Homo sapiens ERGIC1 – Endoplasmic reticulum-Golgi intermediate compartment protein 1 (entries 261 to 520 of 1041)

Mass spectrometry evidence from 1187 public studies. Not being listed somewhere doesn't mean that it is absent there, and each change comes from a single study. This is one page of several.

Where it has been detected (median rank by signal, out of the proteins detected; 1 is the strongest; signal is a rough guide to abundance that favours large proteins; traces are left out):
  skeletal muscle myotubes — no. 1100 of 3400 (2 studies, 710 to 1500)
  MOLT-16 cells — no. 1100 of 3400 (1 study)
  prostate tumor xenograft — no. 720 of 1500 (1 study)
  liver metastasis — no. 1600 of 7000 (1 study)
  bone marrow mesenchymal stem cells — no. 1200 of 4000 (3 studies, 680 to 1500)
  monocyte-derived mature dendritic cells (Homo sapiens with Human alphaherpesvirus 1) — no. 1200 of 3900 (1 study)
  honeycomb cyst airway — no. 1100 of 3500 (1 study)
  monocyte-derived mature dendritic cells — no. 1200 of 3900 (1 study)
  coronary artery endothelial cells — no. 1200 of 3900 (4 studies, 830 to 2900)
  A549-ACE2 cells — no. 1400 of 5700 (3 studies, 1200 to 2100)
  patient-derived glioblastoma cells — no. 1200 of 4100 (1 study)
  iPSC-derived cardiomyocytes — no. 1500 of 6000 (7 studies, 1100 to 2100)
  monocyte-derived mature dendritic cells (Homo sapiens with Human alphaherpesvirus 2) — no. 1200 of 3900 (1 study)
  N/TERT-1 keratinocytes — no. 1600 of 6900 (1 study)
  Hs68 cells — no. 650 of 1200 (1 study)
  vertebra bone marrow — no. 1400 of 5400 (1 study)
  iPSC-derived microglia — no. 1600 of 6500 (3 studies, 990 to 2200)
  Jurkat cells — no. 1500 of 6300 (16 studies, middle half 1200 to 2500)
  RPTEC/TERT1 cells — no. 1100 of 3300 (2 studies, 1100 to 1200)
  OKF6/TERT1 cells — no. 1300 of 4100 (1 study)
  KYSE-270 cells — no. 1800 of 8300 (1 study)
  SK-MEL-147 cells — no. 1800 of 8000 (1 study)
  duodenum — no. 720 of 1300 (2 studies, 510 to 930)
  neuroepithelial stem cells — no. 1100 of 3200 (1 study)
  NCH82 cells — no. 1000 of 2600 (1 study)
  A1847 cells — no. 1300 of 4400 (1 study)
  stem cell-derived cardiomyocyte aggregates — no. 1200 of 4000 (1 study)
  rectal cancer — no. 1300 of 4000 (1 study)
  lung tumor — no. 1400 of 4700 (5 studies, 740 to 1700)
  cervical squamous cell carcinoma cells — no. 1600 of 6300 (1 study)
  neurons — no. 1500 of 5800 (1 study)
  skeletal muscle — no. 1300 of 4200 (5 studies, 1100 to 2600)
  mitral valve — no. 1100 of 3000 (1 study)
  nasal epithelium ALI culture — no. 1300 of 4300 (1 study)
  EBC-1 cells — no. 1700 of 7100 (1 study)
  nasal epithelium ALI culture (Homo sapiens with Severe acute respiratory syndrome coronavirus 2) — no. 1300 of 4300 (1 study)
  LOUCY cells — no. 1200 of 3600 (1 study)
  A549 cells (Homo sapiens with Severe acute respiratory syndrome coronavirus 2) — no. 1300 of 4100 (4 studies, 820 to 2600)
  adipose-derived stem cells — no. 1100 of 3100 (1 study)
  Hs 578T cells — no. 1500 of 5800 (1 study)
  visceral adipose tissue — no. 990 of 2400 (2 studies, 970 to 1000)
  CaOV3 cells — no. 1400 of 5000 (1 study)
  kidney — no. 1300 of 3900 (5 studies, 1200 to 1700)
  ventricular zone — no. 1000 of 2600 (1 study)
  U251 cells — no. 1500 of 5400 (3 studies, 1100 to 1900)
  OVCAR-8 cells — no. 1600 of 6000 (3 studies, 1100 to 4600)
  colon mucosa — no. 1300 of 3700 (4 studies, 910 to 1500)
  gingival epithelial cells — no. 690 of 1100 (1 study)
  thyroid — no. 960 of 2200 (1 study)
  anterior lens capsule — no. 1500 of 5500 (1 study)
  induced neurons — no. 1600 of 5900 (5 studies, 1200 to 4000)
  monocyte-derived macrophages — no. 1500 of 5000 (8 studies, middle half 1300 to 1800)
  PEER cells — no. 1200 of 3400 (1 study)
  glioblastoma stem cells — no. 1100 of 2900 (2 studies, 670 to 1600)
  pancreatic stellate cells — no. 1300 of 4200 (1 study)
  organotypic epidermis — no. 1700 of 6700 (1 study)
  293T cells — no. 1800 of 7600 (1 study)
  skin mast cells — no. 1100 of 2900 (1 study)
  ovarian clear cell carcinoma cells — no. 1600 of 6100 (1 study)
  HepG2 cells — no. 1600 of 5800 (21 studies, middle half 1100 to 1900)
  midbrain organoids — no. 1400 of 4400 (2 studies, 970 to 1800)
  double-positive cells — no. 1600 of 5800 (1 study)
  293T cells (Homo sapiens with Severe acute respiratory syndrome coronavirus 2) — no. 1800 of 7600 (1 study)
  distal colon — no. 840 of 1600 (1 study)
  chronic lymphocytic leukemia cells — no. 1300 of 3800 (3 studies, 740 to 2000)
  SH-SY5Y cells — no. 1800 of 7300 (14 studies, middle half 1600 to 2500)
  SF188 cells — no. 1100 of 2800 (1 study)
  PNT1A cells — no. 1500 of 5300 (1 study)
  SK-N-BE(2) cells — no. 1700 of 6600 (2 studies, 870 to 2600)
  Capan-2 cells — no. 1300 of 3600 (2 studies, 1000 to 1500)
  aortic endothelial cells — no. 1700 of 6100 (2 studies, 1300 to 2000)
  CHP-212 cells — no. 940 of 1900 (1 study)
  RH36 cells — no. 1400 of 4300 (1 study)
  monocytes (Homo sapiens with Zika virus) — no. 1100 of 2800 (1 study)
  lung alveoli — no. 880 of 1700 (1 study)
  MDA-MB-468 cells — no. 1700 of 6200 (4 studies, 1600 to 2100)
  SW1990 cells — no. 1800 of 7000 (1 study)
  T47D cells — no. 1400 of 4300 (8 studies, middle half 1200 to 1700)
  platelets — no. 1200 of 3300 (6 studies, 910 to 1900)
  bronchial epithelial cells — no. 1600 of 5500 (1 study)
  hippocampal graft (Homo sapiens with Mus musculus) — no. 1900 of 7600 (1 study)
  proximal colon — no. 860 of 1600 (1 study)
  OVSAHO cells — no. 1500 of 5000 (1 study)
  mature scar — no. 820 of 1400 (1 study)
  fibroblastic foci — no. 970 of 2000 (2 studies, 860 to 1100)
  Caco-2 cells (Homo sapiens with Severe acute respiratory syndrome coronavirus 2) — no. 1500 of 5100 (4 studies, 940 to 3400)
  nasal mucosa — no. 1400 of 4000 (1 study)
  A549 cells (Homo sapiens with Simian adenovirus Y25 with Severe acute respiratory syndrome coronavirus 2) — no. 1700 of 6400 (1 study)
  A549-hACE2 cells — no. 1800 of 6700 (1 study)
  OE19 cells — no. 1200 of 3200 (1 study)
  SUM159PT cells — no. 1600 of 5600 (5 studies, 770 to 2000)
  SNU-423 cells — no. 1800 of 6600 (1 study)
  AML blasts — no. 1700 of 5800 (2 studies, 1500 to 1800)
  MAST109 cells — no. 2100 of 8700 (1 study)
  colorectal tumor — no. 1400 of 4000 (5 studies, 670 to 1700)
  brain microvascular endothelial cells — no. 1600 of 4900 (5 studies, 1400 to 1800)
  HT-1080 cells — no. 1600 of 5000 (5 studies, 1200 to 1700)
  epithelium overlying fibroblastic foci — no. 1100 of 2500 (1 study)
  liver microtissues — no. 810 of 1300 (1 study)
  pancreatic stroma — no. 1000 of 2000 (1 study)
  bronchial epithelial cells (Homo sapiens with Severe acute respiratory syndrome-related coronavirus) — no. 1600 of 5400 (1 study)
  iPSC-derived macrophages — no. 1500 of 4500 (4 studies, 930 to 2400)
  osteosarcoma cells — no. 1900 of 7100 (1 study)
  A549-hACE2 cells (Homo sapiens with Severe acute respiratory syndrome coronavirus 2) — no. 1800 of 6700 (1 study)
  soleus muscle — no. 1500 of 4700 (2 studies, 970 to 2100)
  hTERT RPE-1 cells — no. 1900 of 7100 (3 studies, 780 to 2200)
  urinary bladder — no. 1500 of 4600 (1 study)
  peripheral blood mononuclear cells — no. 1800 of 6100 (4 studies, 500 to 2500)
  HEK293T cells (Homo sapiens with Severe acute respiratory syndrome coronavirus 2) — no. 1600 of 5200 (1 study)
  KCNR cells — no. 2100 of 8700 (1 study)
  hESC-derived organoids — no. 1900 of 7200 (1 study)
  OPM-2 cells — no. 2000 of 8100 (1 study)
  NB1 cells — no. 2100 of 8300 (2 studies, 1800 to 2400)
  kidney organoids — no. 1400 of 3800 (2 studies, 1100 to 1700)
  MRC-5 cells — no. 1400 of 3600 (2 studies, 730 to 2000)
  BJ-5ta cells — no. 1800 of 6400 (1 study)
  naive B cells — no. 1300 of 3300 (2 studies, 1100 to 1500)
  pheochromocytoma cells — no. 1400 of 3600 (1 study)
  D283 Med cells — no. 2200 of 9600 (1 study)
  iPSC-derived skeletal muscle cells — no. 790 of 1200 (1 study)
  neural progenitor cells — no. 2000 of 7300 (3 studies, 1200 to 3200)
  BT12 cells — no. 1100 of 2400 (1 study)
  BT-20 cells — no. 1800 of 6000 (2 studies, 690 to 2900)
  RPE1 cells — no. 1600 of 4600 (3 studies, 1500 to 2000)
  pelvis — no. 1700 of 5400 (1 study)
  pancreatic ductal adenocarcinoma xenograft (Homo sapiens with Mus musculus) — no. 1200 of 2800 (1 study)
  terminal ileum — no. 910 of 1500 (1 study)
  iPSC-derived astrocytes (Homo sapiens with JC polyomavirus) — no. 2000 of 7600 (1 study)
  SK-HEP-1 cells — no. 1400 of 3600 (1 study)
  skull — no. 1500 of 4200 (2 studies, 830 to 2200)
  H4 cells — no. 1700 of 5100 (1 study)
  SK-N-BE(2)-C cells — no. 1600 of 4700 (1 study)
  KURAMOCHI cells — no. 1700 of 5100 (1 study)
  451Lu cells — no. 1500 of 4000 (1 study)
  maternal-fetal contact region — no. 820 of 1200 (1 study)
  WM239A cells — no. 2000 of 7200 (1 study)
  H226 cells — no. 1300 of 3100 (1 study)
  germinal vesicle oocytes — no. 1800 of 6000 (1 study)
  adipose tissue mast cells — no. 1300 of 3000 (1 study)
  endometrium — no. 1500 of 4000 (1 study)
  TIG-3 cells — no. 2000 of 6700 (1 study)
  small airway — no. 1200 of 2600 (1 study)
  H1299 cells — no. 2100 of 7500 (2 studies, 1700 to 2500)
  SK-BR-3 cells — no. 1800 of 5600 (3 studies, 1200 to 3100)
  bronchial epithelial cells (Homo sapiens with Severe acute respiratory syndrome coronavirus 2) — no. 1800 of 5400 (1 study)
  BLM cells — no. 2100 of 7700 (1 study)
  induced pluripotent stem cells — no. 2100 of 7500 (16 studies, middle half 1800 to 2900)
  testis — no. 1500 of 3900 (2 studies, 480 to 2500)
  A431 cells — no. 2200 of 7900 (3 studies, 1400 to 2400)
  tonsil — no. 1700 of 5000 (1 study)
  HPNE cells — no. 1700 of 4900 (1 study)
  cardiac organoids — no. 1800 of 5200 (2 studies)
  podocytes — no. 1300 of 2700 (2 studies, 880 to 1600)
  blood platelets — no. 1400 of 3200 (3 studies, 1200 to 1700)
  OMM2.5 cells — no. 1400 of 3400 (1 study)
  lung — no. 1400 of 3400 (9 studies, middle half 1200 to 1500)
  hepatocyte-like cells — no. 1400 of 3300 (1 study)
  DAOY cells — no. 1900 of 5900 (2 studies, 1600 to 2200)
  1411H cells — no. 1100 of 2100 (1 study)
  femoral artery — no. 1500 of 3600 (1 study)
  SCaBER cells — no. 1800 of 5400 (1 study)
  ascending colon — no. 1200 of 2300 (1 study)
  bronchoalveolar lavage fluid — no. 1700 of 4600 (1 study)
  Mast97 cells — no. 2300 of 8700 (1 study)
  neutrophils — no. 1800 of 5000 (1 study)
  heart left ventricle — no. 1900 of 5500 (3 studies, 1400 to 2100)
  HGEK-16 gingival keratinocytes (Homo sapiens with Aggregatibacter aphrophilus) — no. 1400 of 3300 (1 study)
  induced hepatocytes — no. 1900 of 5900 (1 study)
  A-498 cells — no. 1800 of 5300 (2 studies, 1700 to 2000)
  Huh-7 Lunet cells — no. 1300 of 2700 (1 study)
  NCI-H1975 cells — no. 1900 of 5500 (2 studies, 1600 to 2200)
  colorectal cancer organoids — no. 2000 of 6200 (3 studies, 1300 to 2200)
  SU.86.86 cells — no. 2300 of 7900 (1 study)
  2102Ep cells — no. 1400 of 3200 (1 study)
  JHOC-5 cells — no. 2100 of 6900 (2 studies, 1600 to 2600)
  appendix — no. 1100 of 2000 (1 study)
  iPSC-derived cortical neurons — no. 1900 of 5500 (2 studies, 1800 to 2000)
  cerebellum — no. 1600 of 3700 (5 studies, 1200 to 1700)
  T2 cells — no. 1800 of 4700 (1 study)
  SK-MEL-2 cells — no. 2100 of 6600 (1 study)
  LUHMES cells — no. 1800 of 4700 (2 studies, 1400 to 2200)
  WPMY-1 cells — no. 1400 of 3100 (1 study)
  lung microvascular endothelial cells — no. 1700 of 4600 (1 study)
  breast cell lines — no. 1300 of 2300 (1 study)
  MEL202 R625G-DEG cells — no. 2300 of 7900 (1 study)
  LPS141 cells — no. 2100 of 6600 (1 study)
  DU145 cells — no. 2000 of 6200 (2 studies, 1700 to 2400)
  infrarenal aorta — no. 1300 of 2300 (1 study)
  HFFF2 cells — no. 2100 of 6700 (1 study)
  MRC-5 cells (Homo sapiens with Simian adenovirus Y25 with Severe acute respiratory syndrome coronavirus 2) — no. 2000 of 5900 (1 study)
  neural stem cell spheroids — no. 1300 of 2600 (1 study)
  HaCaT cells — no. 2400 of 8400 (3 studies, 960 to 3500)
  stratum corneum — no. 1600 of 3500 (1 study)
  cartilage chondrocytes — no. 1500 of 3100 (1 study)
  mesenchymal stem cells — no. 1800 of 4800 (4 studies, 240 to 3400)
  HK-2 cells — no. 1800 of 4600 (2 studies, 1300 to 2300)
  HGEK-16 gingival keratinocytes (Homo sapiens with Aggregatibacter actinomycetemcomitans) — no. 1500 of 3300 (1 study)
  head and neck squamous cell carcinoma tumor — no. 2500 of 9200 (1 study)
  Hs 766T cells — no. 1300 of 2400 (2 studies, 1200 to 1400)
  left ventricle myocardium — no. 1400 of 2700 (1 study)
  UM-UC-3 cells — no. 1700 of 4100 (2 studies)
  SW480 cells — no. 2300 of 7400 (6 studies, 1200 to 3400)
  THP-1 macrophages — no. 2000 of 5500 (4 studies, 1000 to 2200)
  monocytes — no. 1400 of 2900 (2 studies, 1000 to 1800)
  SD-1 cells — no. 2000 of 5700 (1 study)
  bone marrow mesenchymal progenitor cells — no. 1600 of 3500 (1 study)
  skin — no. 1700 of 4000 (6 studies, 1000 to 2300)
  MCF7-TR cells — no. 1500 of 3100 (1 study)
  SKOV3-IP1 cells — no. 2100 of 6300 (1 study)
  Hep3B2.1-7 cells — no. 2200 of 6600 (1 study)
  type 1 skeletal muscle fibers — no. 1200 of 1900 (1 study)
  trophectoderm stem cells — no. 1500 of 3000 (1 study)
  Caki-2 cells — no. 1500 of 3300 (1 study)
  cortical neurons — no. 1300 of 2200 (1 study)
  ES-2 cells — no. 1900 of 4800 (1 study)
  paraganglioma — no. 1600 of 3500 (1 study)
  A375 cells — no. 2100 of 6000 (13 studies, middle half 1800 to 2500)
  HGEK-16 gingival keratinocytes — no. 1500 of 3100 (1 study)
  stem cell-derived islets — no. 1900 of 4700 (1 study)
  high-grade glioma — no. 1800 of 4600 (1 study)
  RD cells (Homo sapiens with Enterovirus A71) — no. 1400 of 2600 (1 study)
  iPSC-derived neural cells — no. 2500 of 8300 (1 study)
  PSN1 cells — no. 2600 of 8900 (1 study)
  right ventricle myocardium — no. 1400 of 2600 (1 study)
  type 2 skeletal muscle fibers — no. 1200 of 1900 (1 study)
  melanoma — no. 2300 of 7300 (3 studies, 2000 to 2700)
  LS174T cells — no. 1900 of 4700 (2 studies, 1700 to 2000)
  HGEK-16 gingival keratinocytes (Homo sapiens with Aggregatibacter aphrophilus with Aggregatibacter actinomycetemcomitans) — no. 1600 of 3300 (1 study)
  thymus — no. 1500 of 3100 (1 study)
  786-O cells — no. 1300 of 2200 (1 study)
  LNCaP AI cells — no. 2300 of 6700 (1 study)
  pancreatic tumor stroma — no. 1200 of 1900 (1 study)
  heart — no. 1800 of 4200 (3 studies, 1800 to 2700)
  white matter — no. 2300 of 6900 (1 study)
  SK-OV-3 cells — no. 2000 of 4800 (3 studies, 1500 to 2100)
  Burkitt lymphoma tumor — no. 2000 of 4900 (1 study)
  Huh7 xenograft tumor (Homo sapiens with Mus musculus) — no. 1900 of 4400 (1 study)
  kidney tubules — no. 2000 of 5000 (1 study)
  AC16 cells — no. 2300 of 6500 (2 studies, 2200 to 2300)
  pelvis bone marrow — no. 2100 of 5500 (1 study)
  alveolar type 2 epithelial cells — no. 1400 of 2600 (1 study)
  NCI-H929 cells — no. 2600 of 8500 (1 study)
  substantia nigra — no. 2000 of 5000 (2 studies, 1800 to 2300)
  NCI-H838 cells — no. 1600 of 3100 (1 study)
  brain — no. 2000 of 4900 (4 studies, 1400 to 2200)
  CCRF-CEM cells — no. 1700 of 3600 (1 study)
  olfactory bulb — no. 1700 of 3300 (1 study)
  CD3+ T cells — no. 1600 of 3100 (1 study)
  EA.hy926 cells — no. 2600 of 7900 (2 studies, 1400 to 3700)
  KM12L4a cells — no. 2200 of 5600 (1 study)
  RC-K8 cells — no. 2600 of 7800 (1 study)
  U2OS cells — no. 2300 of 6400 (15 studies, middle half 1600 to 2600)
  1BR3-hTERT cells — no. 2500 of 7400 (1 study)
  decidua — no. 1300 of 1900 (1 study)
  olfactory mucosa — no. 1700 of 3300 (1 study)
  K029A cells — no. 2400 of 6600 (1 study)
  tumor — no. 2300 of 6200 (1 study)
  iPSC-derived retinal pigment epithelium — no. 2600 of 7600 (1 study)
  pancreatic neuroendocrine neoplasm — no. 2500 of 7000 (1 study)
  kidney cortex — no. 2000 of 4600 (2 studies, 1600 to 2500)